## Inclusion-body fraction of pressure-treated Escherichia coli MG1655: locus of heat resistance plasmid versus empty vector

MG1655 ibpA-yfp cells carried either the locus of heat resistance (LHR), a genomic island encoding small heat shock proteins and a ClpK disaggregase, on the plasmid pRK767, or the empty vector. Both were treated at 400 MPa for 3 min. The insoluble aggregate fraction was then isolated on a sucrose gradient. High pressure is known to disperse protein aggregates and damage membranes.

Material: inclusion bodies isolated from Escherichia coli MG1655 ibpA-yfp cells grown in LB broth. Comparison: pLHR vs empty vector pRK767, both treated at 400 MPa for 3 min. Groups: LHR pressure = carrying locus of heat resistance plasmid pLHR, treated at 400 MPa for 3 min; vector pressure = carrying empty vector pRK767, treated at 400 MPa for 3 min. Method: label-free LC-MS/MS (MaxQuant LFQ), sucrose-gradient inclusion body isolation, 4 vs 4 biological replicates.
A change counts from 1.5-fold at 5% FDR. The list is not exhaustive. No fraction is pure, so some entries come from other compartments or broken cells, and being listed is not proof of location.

Of 818 proteins compared, 1 was higher and none lower in “LHR pressure” than in “vector pressure”.

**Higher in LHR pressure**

| id | factor | consistent replicates |
| --- | --- | --- |
| LHR3_WP_000101613.1 | 39x | 4/4 |

After pressure treatment, a single protein passes the test comparing the two aggregate fractions: a locus-encoded protein, far more abundant in the LHR-carrying cells. The fraction also contains membrane material, so it is not pure aggregated protein.